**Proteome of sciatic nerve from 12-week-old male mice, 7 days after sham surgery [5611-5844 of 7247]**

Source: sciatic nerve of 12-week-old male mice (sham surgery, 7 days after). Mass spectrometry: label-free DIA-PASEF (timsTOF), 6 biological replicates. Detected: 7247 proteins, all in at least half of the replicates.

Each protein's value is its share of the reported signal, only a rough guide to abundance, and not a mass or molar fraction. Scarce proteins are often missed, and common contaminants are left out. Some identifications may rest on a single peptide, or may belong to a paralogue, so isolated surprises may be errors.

{"rank": 5611, "gene_name": "Kalrn/Trio", "share (ppm)": 9.5}
{"rank": 5612, "gene_name": "Timmdc1", "share (ppm)": 9.5}
{"rank": 5613, "gene_name": "Trafd1", "share (ppm)": 9.5}
{"rank": 5614, "gene_name": "Tsc22d1", "share (ppm)": 9.5}
{"rank": 5615, "gene_name": "Dnase1l1", "share (ppm)": 9.5}
{"rank": 5616, "gene_name": "Hmga2", "share (ppm)": 9.5}
{"rank": 5617, "gene_name": "Fam20b", "share (ppm)": 9.5}
{"rank": 5618, "gene_name": "Cep97", "share (ppm)": 9.4}
{"rank": 5619, "gene_name": "Slc43a2", "share (ppm)": 9.4}
{"rank": 5620, "gene_name": "Ppp1r1b", "share (ppm)": 9.4}
{"rank": 5621, "gene_name": "Casp12", "share (ppm)": 9.4}
{"rank": 5622, "gene_name": "Palm3", "share (ppm)": 9.4}
{"rank": 5623, "gene_name": "Acvrl1", "share (ppm)": 9.4}
{"rank": 5624, "gene_name": "Hmbox1", "share (ppm)": 9.4}
{"rank": 5625, "gene_name": "Trmt1", "share (ppm)": 9.4}
{"rank": 5626, "gene_name": "Cyp2s1", "share (ppm)": 9.4}
{"rank": 5627, "gene_name": "Crnkl1", "share (ppm)": 9.4}
{"rank": 5628, "gene_name": "Gfm2", "share (ppm)": 9.4}
{"rank": 5629, "gene_name": "Smpdl3b", "share (ppm)": 9.4}
{"rank": 5630, "gene_name": "Itgad/Itgax", "share (ppm)": 9.4}
{"rank": 5631, "gene_name": "Nudt15", "share (ppm)": 9.4}
{"rank": 5632, "gene_name": "Mki67", "share (ppm)": 9.4}
{"rank": 5633, "gene_name": "Rnf20", "share (ppm)": 9.4}
{"rank": 5634, "gene_name": "Gcc2", "share (ppm)": 9.4}
{"rank": 5635, "gene_name": "Zc3h18", "share (ppm)": 9.4}
{"rank": 5636, "gene_name": "Cenpa", "share (ppm)": 9.4}
{"rank": 5637, "gene_name": "Pum2", "share (ppm)": 9.3}
{"rank": 5638, "gene_name": "Angptl7", "share (ppm)": 9.3}
{"rank": 5639, "gene_name": "Slc12a7", "share (ppm)": 9.3}
{"rank": 5640, "gene_name": "Tmem97", "share (ppm)": 9.3}
{"rank": 5641, "gene_name": "Pnpla6", "share (ppm)": 9.3}
{"rank": 5642, "gene_name": "Kat7", "share (ppm)": 9.3}
{"rank": 5643, "gene_name": "Abi3", "share (ppm)": 9.3}
{"rank": 5644, "gene_name": "Syde1", "share (ppm)": 9.3}
{"rank": 5645, "gene_name": "Zhx2", "share (ppm)": 9.3}
{"rank": 5646, "gene_name": "Wdr41", "share (ppm)": 9.3}
{"rank": 5647, "gene_name": "Tyw5", "share (ppm)": 9.3}
{"rank": 5648, "gene_name": "Prkx", "share (ppm)": 9.3}
{"rank": 5649, "gene_name": "Rnd3", "share (ppm)": 9.3}
{"rank": 5650, "gene_name": "Lrch1", "share (ppm)": 9.3}
{"rank": 5651, "gene_name": "Retreg2", "share (ppm)": 9.3}
{"rank": 5652, "gene_name": "Ring1/Rnf2", "share (ppm)": 9.3}
{"rank": 5653, "gene_name": "Ntpcr", "share (ppm)": 9.3}
{"rank": 5654, "gene_name": "Utp15", "share (ppm)": 9.3}
{"rank": 5655, "gene_name": "Irf2bp1", "share (ppm)": 9.3}
{"rank": 5656, "gene_name": "Lynx1", "share (ppm)": 9.2}
{"rank": 5657, "gene_name": "Ccdc8", "share (ppm)": 9.2}
{"rank": 5658, "gene_name": "Plxnd1", "share (ppm)": 9.2}
{"rank": 5659, "gene_name": "Ntrk3", "share (ppm)": 9.2}
{"rank": 5660, "gene_name": "Tbxa2r", "share (ppm)": 9.2}
{"rank": 5661, "gene_name": "Nab1", "share (ppm)": 9.2}
{"rank": 5662, "gene_name": "Nos3", "share (ppm)": 9.2}
{"rank": 5663, "gene_name": "Apc", "share (ppm)": 9.2}
{"rank": 5664, "gene_name": "Bin3", "share (ppm)": 9.2}
{"rank": 5665, "gene_name": "Ptpn2", "share (ppm)": 9.2}
{"rank": 5666, "gene_name": "Rapgef4", "share (ppm)": 9.2}
{"rank": 5667, "gene_name": "Tlr9", "share (ppm)": 9.2}
{"rank": 5668, "gene_name": "Pih1d1", "share (ppm)": 9.2}
{"rank": 5669, "gene_name": "Dgka", "share (ppm)": 9.2}
{"rank": 5670, "gene_name": "Bltp3b", "share (ppm)": 9.2}
{"rank": 5671, "gene_name": "Coq7", "share (ppm)": 9.2}
{"rank": 5672, "gene_name": "Ankrd13d", "share (ppm)": 9.2}
{"rank": 5673, "gene_name": "Pfdn5", "share (ppm)": 9.2}
{"rank": 5674, "gene_name": "Ubp1", "share (ppm)": 9.2}
{"rank": 5675, "gene_name": "Ythdc1", "share (ppm)": 9.2}
{"rank": 5676, "gene_name": "Napsa", "share (ppm)": 9.2}
{"rank": 5677, "gene_name": "Dbh", "share (ppm)": 9.2}
{"rank": 5678, "gene_name": "Zc3h4", "share (ppm)": 9.1}
{"rank": 5679, "gene_name": "Habp2", "share (ppm)": 9.1}
{"rank": 5680, "gene_name": "Dkk3", "share (ppm)": 9.1}
{"rank": 5681, "gene_name": "Smg6", "share (ppm)": 9.1}
{"rank": 5682, "gene_name": "S100a3", "share (ppm)": 9.1}
{"rank": 5683, "gene_name": "Wipf2", "share (ppm)": 9.1}
{"rank": 5684, "gene_name": "Coa7", "share (ppm)": 9.1}
{"rank": 5685, "gene_name": "Cox7a1", "share (ppm)": 9.1}
{"rank": 5686, "gene_name": "Dpf2", "share (ppm)": 9.1}
{"rank": 5687, "gene_name": "Prg4", "share (ppm)": 9.1}
{"rank": 5688, "gene_name": "Adgrg6", "share (ppm)": 9.1}
{"rank": 5689, "gene_name": "Parg", "share (ppm)": 9.1}
{"rank": 5690, "gene_name": "Arl6ip6", "share (ppm)": 9.1}
{"rank": 5691, "gene_name": "Sdc4", "share (ppm)": 9.1}
{"rank": 5692, "gene_name": "Camkk2", "share (ppm)": 9.1}
{"rank": 5693, "gene_name": "Echdc3", "share (ppm)": 9.1}
{"rank": 5694, "gene_name": "Sgip1", "share (ppm)": 9.1}
{"rank": 5695, "gene_name": "Ebf2", "share (ppm)": 9.1}
{"rank": 5696, "gene_name": "Limk2", "share (ppm)": 9.1}
{"rank": 5697, "gene_name": "Grk5/Grk6", "share (ppm)": 9.1}
{"rank": 5698, "gene_name": "Spire1", "share (ppm)": 9.1}
{"rank": 5699, "gene_name": "Gp1ba", "share (ppm)": 9}
{"rank": 5700, "gene_name": "Timm22", "share (ppm)": 9}
{"rank": 5701, "gene_name": "Trmt2a", "share (ppm)": 9}
{"rank": 5702, "gene_name": "Thoc3", "share (ppm)": 9}
{"rank": 5703, "gene_name": "Il33", "share (ppm)": 9}
{"rank": 5704, "gene_name": "Mrps6", "share (ppm)": 9}
{"rank": 5705, "gene_name": "Mrps28", "share (ppm)": 9}
{"rank": 5706, "gene_name": "Rbm42", "share (ppm)": 9}
{"rank": 5707, "gene_name": "Ctc1", "share (ppm)": 9}
{"rank": 5708, "gene_name": "Clgn", "share (ppm)": 9}
{"rank": 5709, "gene_name": "Kera", "share (ppm)": 9}
{"rank": 5710, "gene_name": "Cdk17", "share (ppm)": 9}
{"rank": 5711, "gene_name": "Snrnp27", "share (ppm)": 9}
{"rank": 5712, "gene_name": "Arhgap30/Arhgap31", "share (ppm)": 9}
{"rank": 5713, "gene_name": "Gtf3c4", "share (ppm)": 9}
{"rank": 5714, "gene_name": "Dgki", "share (ppm)": 9}
{"rank": 5715, "gene_name": "Cln5", "share (ppm)": 9}
{"rank": 5716, "gene_name": "Clip3", "share (ppm)": 9}
{"rank": 5717, "gene_name": "Enpp5", "share (ppm)": 9}
{"rank": 5718, "gene_name": "Castor2", "share (ppm)": 9}
{"rank": 5719, "gene_name": "Slc30a1", "share (ppm)": 9}
{"rank": 5720, "gene_name": "Dgkg", "share (ppm)": 8.9}
{"rank": 5721, "gene_name": "Phka1", "share (ppm)": 8.9}
{"rank": 5722, "gene_name": "Sh3bp5l", "share (ppm)": 8.9}
{"rank": 5723, "gene_name": "Senp8", "share (ppm)": 8.9}
{"rank": 5724, "gene_name": "Mrps10", "share (ppm)": 8.9}
{"rank": 5725, "gene_name": "Rnf7", "share (ppm)": 8.9}
{"rank": 5726, "gene_name": "Opa3", "share (ppm)": 8.9}
{"rank": 5727, "gene_name": "Gas2l1", "share (ppm)": 8.9}
{"rank": 5728, "gene_name": "mt-Nd3", "share (ppm)": 8.9}
{"rank": 5729, "gene_name": "Lrrk2", "share (ppm)": 8.9}
{"rank": 5730, "gene_name": "Msr1", "share (ppm)": 8.9}
{"rank": 5731, "gene_name": "Fam210a", "share (ppm)": 8.9}
{"rank": 5732, "gene_name": "Arl10", "share (ppm)": 8.9}
{"rank": 5733, "gene_name": "Cd300ld3", "share (ppm)": 8.9}
{"rank": 5734, "gene_name": "Smarcal1", "share (ppm)": 8.9}
{"rank": 5735, "gene_name": "Nubpl", "share (ppm)": 8.9}
{"rank": 5736, "gene_name": "Lmbrd1", "share (ppm)": 8.9}
{"rank": 5737, "gene_name": "Gga3", "share (ppm)": 8.9}
{"rank": 5738, "gene_name": "Pip5k1a", "share (ppm)": 8.9}
{"rank": 5739, "gene_name": "Paxbp1", "share (ppm)": 8.9}
{"rank": 5740, "gene_name": "Mrtfa", "share (ppm)": 8.9}
{"rank": 5741, "gene_name": "Tgfbrap1", "share (ppm)": 8.9}
{"rank": 5742, "gene_name": "Lig1", "share (ppm)": 8.8}
{"rank": 5743, "gene_name": "Chac2", "share (ppm)": 8.8}
{"rank": 5744, "gene_name": "Ddx41", "share (ppm)": 8.8}
{"rank": 5745, "gene_name": "Dars2", "share (ppm)": 8.8}
{"rank": 5746, "gene_name": "Mark4", "share (ppm)": 8.8}
{"rank": 5747, "gene_name": "Mthfr", "share (ppm)": 8.8}
{"rank": 5748, "gene_name": "IntS13", "share (ppm)": 8.8}
{"rank": 5749, "gene_name": "Kif19", "share (ppm)": 8.8}
{"rank": 5750, "gene_name": "Gnl2", "share (ppm)": 8.8}
{"rank": 5751, "gene_name": "Chst14", "share (ppm)": 8.8}
{"rank": 5752, "gene_name": "Foxk1", "share (ppm)": 8.8}
{"rank": 5753, "gene_name": "Cnot10", "share (ppm)": 8.8}
{"rank": 5754, "gene_name": "Rnf181", "share (ppm)": 8.8}
{"rank": 5755, "gene_name": "Arhgef4/Arhgef9/Spata13", "share (ppm)": 8.8}
{"rank": 5756, "gene_name": "Arhgap22", "share (ppm)": 8.8}
{"rank": 5757, "gene_name": "Apcs", "share (ppm)": 8.8}
{"rank": 5758, "gene_name": "Gtf2a1", "share (ppm)": 8.8}
{"rank": 5759, "gene_name": "Qtrt1", "share (ppm)": 8.8}
{"rank": 5760, "gene_name": "Prkd1/Prkd3", "share (ppm)": 8.8}
{"rank": 5761, "gene_name": "Trmt6", "share (ppm)": 8.8}
{"rank": 5762, "gene_name": "Pxmp4", "share (ppm)": 8.7}
{"rank": 5763, "gene_name": "Trim33", "share (ppm)": 8.7}
{"rank": 5764, "gene_name": "Nnmt", "share (ppm)": 8.7}
{"rank": 5765, "gene_name": "Slc49a4", "share (ppm)": 8.7}
{"rank": 5766, "gene_name": "Gramd4", "share (ppm)": 8.7}
{"rank": 5767, "gene_name": "Spats2", "share (ppm)": 8.7}
{"rank": 5768, "gene_name": "Carmil1", "share (ppm)": 8.7}
{"rank": 5769, "gene_name": "Mcur1", "share (ppm)": 8.7}
{"rank": 5770, "gene_name": "Foxo3", "share (ppm)": 8.7}
{"rank": 5771, "gene_name": "Ap4m1", "share (ppm)": 8.7}
{"rank": 5772, "gene_name": "Fndc8/Tbcd", "share (ppm)": 8.7}
{"rank": 5773, "gene_name": "Dpy19l1", "share (ppm)": 8.7}
{"rank": 5774, "gene_name": "mt-Nd2", "share (ppm)": 8.7}
{"rank": 5775, "gene_name": "Timm21", "share (ppm)": 8.7}
{"rank": 5776, "gene_name": "R3hcc1l", "share (ppm)": 8.7}
{"rank": 5777, "gene_name": "Sike1", "share (ppm)": 8.6}
{"rank": 5778, "gene_name": "Dvl2/Dvl3", "share (ppm)": 8.6}
{"rank": 5779, "gene_name": "Acss3", "share (ppm)": 8.6}
{"rank": 5780, "gene_name": "Bak1", "share (ppm)": 8.6}
{"rank": 5781, "gene_name": "Phldb2", "share (ppm)": 8.6}
{"rank": 5782, "gene_name": "Gpalpp1", "share (ppm)": 8.6}
{"rank": 5783, "gene_name": "Rnaseh2a", "share (ppm)": 8.6}
{"rank": 5784, "gene_name": "Morf4l1", "share (ppm)": 8.6}
{"rank": 5785, "gene_name": "Arhgap42", "share (ppm)": 8.6}
{"rank": 5786, "gene_name": "Raf1", "share (ppm)": 8.6}
{"rank": 5787, "gene_name": "Dmap1", "share (ppm)": 8.6}
{"rank": 5788, "gene_name": "Cpsf2", "share (ppm)": 8.6}
{"rank": 5789, "gene_name": "Nrbf2", "share (ppm)": 8.6}
{"rank": 5790, "gene_name": "Extl2", "share (ppm)": 8.6}
{"rank": 5791, "gene_name": "Ap1g2", "share (ppm)": 8.6}
{"rank": 5792, "gene_name": "Ubap1", "share (ppm)": 8.6}
{"rank": 5793, "gene_name": "Ciao2b", "share (ppm)": 8.6}
{"rank": 5794, "gene_name": "Mcmbp", "share (ppm)": 8.6}
{"rank": 5795, "gene_name": "Ndc1", "share (ppm)": 8.6}
{"rank": 5796, "gene_name": "Edem3", "share (ppm)": 8.6}
{"rank": 5797, "gene_name": "Stk16", "share (ppm)": 8.6}
{"rank": 5798, "gene_name": "Bod1l", "share (ppm)": 8.6}
{"rank": 5799, "gene_name": "Dph7", "share (ppm)": 8.6}
{"rank": 5800, "gene_name": "Podxl", "share (ppm)": 8.6}
{"rank": 5801, "gene_name": "Cyb5d2", "share (ppm)": 8.6}
{"rank": 5802, "gene_name": "Ephb6", "share (ppm)": 8.6}
{"rank": 5803, "gene_name": "Ylpm1", "share (ppm)": 8.6}
{"rank": 5804, "gene_name": "Ppp4r4", "share (ppm)": 8.6}
{"rank": 5805, "gene_name": "Map4k2", "share (ppm)": 8.5}
{"rank": 5806, "gene_name": "Custos", "share (ppm)": 8.5}
{"rank": 5807, "gene_name": "Nob1", "share (ppm)": 8.5}
{"rank": 5808, "gene_name": "Prkaa2", "share (ppm)": 8.5}
{"rank": 5809, "gene_name": "Calcoco1", "share (ppm)": 8.5}
{"rank": 5810, "gene_name": "Fn3k", "share (ppm)": 8.5}
{"rank": 5811, "gene_name": "Polr1d", "share (ppm)": 8.5}
{"rank": 5812, "gene_name": "Zdhhc5", "share (ppm)": 8.5}
{"rank": 5813, "gene_name": "Cpne4", "share (ppm)": 8.5}
{"rank": 5814, "gene_name": "Slc29a3", "share (ppm)": 8.5}
{"rank": 5815, "gene_name": "Nrf1", "share (ppm)": 8.5}
{"rank": 5816, "gene_name": "Mrpl55", "share (ppm)": 8.5}
{"rank": 5817, "gene_name": "Ints9", "share (ppm)": 8.5}
{"rank": 5818, "gene_name": "Csnk1g3", "share (ppm)": 8.5}
{"rank": 5819, "gene_name": "Sned1", "share (ppm)": 8.5}
{"rank": 5820, "gene_name": "Slc5a3", "share (ppm)": 8.5}
{"rank": 5821, "gene_name": "Atg9a", "share (ppm)": 8.5}
{"rank": 5822, "gene_name": "Mtpap", "share (ppm)": 8.5}
{"rank": 5823, "gene_name": "Upf2", "share (ppm)": 8.5}
{"rank": 5824, "gene_name": "Mbd3", "share (ppm)": 8.5}
{"rank": 5825, "gene_name": "Hddc3", "share (ppm)": 8.5}
{"rank": 5826, "gene_name": "Irs2", "share (ppm)": 8.4}
{"rank": 5827, "gene_name": "Dusp12", "share (ppm)": 8.4}
{"rank": 5828, "gene_name": "Akr1c13", "share (ppm)": 8.4}
{"rank": 5829, "gene_name": "Mtus1", "share (ppm)": 8.4}
{"rank": 5830, "gene_name": "Tmem222", "share (ppm)": 8.4}
{"rank": 5831, "gene_name": "Ttyh2", "share (ppm)": 8.4}
{"rank": 5832, "gene_name": "Ccm2", "share (ppm)": 8.4}
{"rank": 5833, "gene_name": "Sypl2", "share (ppm)": 8.4}
{"rank": 5834, "gene_name": "Dnajc25", "share (ppm)": 8.4}
{"rank": 5835, "gene_name": "Patl1", "share (ppm)": 8.4}
{"rank": 5836, "gene_name": "Slc5a7", "share (ppm)": 8.4}
{"rank": 5837, "gene_name": "Cdc40", "share (ppm)": 8.4}
{"rank": 5838, "gene_name": "Nle1", "share (ppm)": 8.4}
{"rank": 5839, "gene_name": "Ret", "share (ppm)": 8.4}
{"rank": 5840, "gene_name": "Tpk1", "share (ppm)": 8.4}
{"rank": 5841, "gene_name": "Mrps7", "share (ppm)": 8.4}
{"rank": 5842, "gene_name": "Orm2", "share (ppm)": 8.4}
{"rank": 5843, "gene_name": "Tfcp2", "share (ppm)": 8.4}
{"rank": 5844, "gene_name": "Rem2", "share (ppm)": 8.4}